Sus scrofa NBEAL1 – Uncharacterized protein [A0A286ZRL3]

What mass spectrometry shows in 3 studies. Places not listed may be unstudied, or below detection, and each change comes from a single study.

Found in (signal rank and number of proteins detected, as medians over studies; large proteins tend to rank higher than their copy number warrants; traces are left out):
endometrium; no. 1400 of 5100 (1 study)
artery; no. 1200 of 2100 (1 study)
pancreatic ductal organoids; no. 4300 of 8300 (1 study)